C45B2.1 – Neuropeptide-Like Protein, Caenorhabditis elegans [Q95YC6]

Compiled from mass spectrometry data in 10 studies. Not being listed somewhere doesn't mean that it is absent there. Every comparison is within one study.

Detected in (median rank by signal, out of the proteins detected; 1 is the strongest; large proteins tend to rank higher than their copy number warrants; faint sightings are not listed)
adult worm: rank 170 of 2100 (1 study)
whole body: rank 280 of 5100 (3 studies, 220 to 400)
whole animal: rank 1100 of 4100 (2 studies, 800 to 1400)
gonad: rank 1100 of 2700 (1 study)
young adult: rank 2000 of 5200 (2 studies, 1500 to 2600)

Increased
added Hsp17 vs no added chaperone, in soluble fraction of lysate from non-synchronized hsp-17 deletion Caenorhabditis elegans heated at 37 °C: 1.9x (n=4)
added Sip1 vs no added chaperone, in soluble fraction of lysate from non-synchronized hsp-17 deletion Caenorhabditis elegans heated at 37 °C: 2x (n=4)
daf-2(e1370) vs wild type, both at day 15 of adulthood, in whole adult C. elegans worms: 1.9x (n=4)

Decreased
adult day 10 vs adult day 1, in single whole adult Caenorhabditis elegans worms: 2.2x (n=10)
adult day 10 vs adult day 5, in single whole adult Caenorhabditis elegans worms: 1.7x (n=10)
day 5 vs day 1 of adulthood, wild type, in whole adult C. elegans worms: 1.8x (n=4)
day 15 vs day 1 of adulthood, wild type, in whole adult C. elegans worms: 3.3x (n=4)
tif-1A RNAi vs control RNAi at adult day 12, in whole adult Caenorhabditis elegans worms fed E. coli HT115: 2.1x (n=5)